## At4g31360 Selenium binding protein in Arabidopsis thaliana

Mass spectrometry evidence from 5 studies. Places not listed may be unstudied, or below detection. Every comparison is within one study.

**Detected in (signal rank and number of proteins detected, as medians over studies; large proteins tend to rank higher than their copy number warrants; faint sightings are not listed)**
- seedling: #2500 of 6300 (2 studies, 1600 to 3500)
- whole plant: #3600 of 10000 (1 study)
- cultured cells: #2300 of 3500 (1 study)

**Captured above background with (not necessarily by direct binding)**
- biotin-labelled streptavidin pull-downs from transgenic Arabidopsis thaliana seedlings expressing nuclear TurboID-YFP; histone H2B-TurboID pull-down vs nuclear TurboID-YFP control: 9.7× (n=3)